**Protein-bound amino acids per cell in Synechocystis sp. PCC 6803 near midday versus light onset of a sinusoidal cycle**

Synechocystis sp. PCC 6803 was grown in photobioreactors under a sinusoidal light-dark cycle, and cells taken 6 hours after light onset, close to peak light, were compared with cells taken at light onset. After soluble metabolites were extracted, the insoluble protein-rich pellet was acid-hydrolysed and its amino acids measured by GC-MS per cell. Acid hydrolysis turns asparagine and glutamine into their acids and recovers cysteine mainly as cystine.

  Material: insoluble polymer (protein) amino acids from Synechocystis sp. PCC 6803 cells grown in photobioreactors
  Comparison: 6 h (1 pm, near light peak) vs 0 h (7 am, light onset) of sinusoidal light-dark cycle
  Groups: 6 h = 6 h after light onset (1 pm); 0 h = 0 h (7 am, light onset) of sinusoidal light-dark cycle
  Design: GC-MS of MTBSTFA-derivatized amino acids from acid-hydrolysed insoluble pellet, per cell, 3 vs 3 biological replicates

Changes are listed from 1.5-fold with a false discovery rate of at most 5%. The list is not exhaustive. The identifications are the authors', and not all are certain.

Of 18 compounds tested, 2 were higher and none lower in “6 h” than in “0 h”.

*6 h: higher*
metabolite,fold,replicates_agreeing
Cystine,2.8x,3/3
Arginine,1.7x,3/3

Cystine and arginine rise per cell by midday, consistent with protein accumulating during the light period. Cystine is measured with more variability than the others because cysteine is unstable during acid hydrolysis.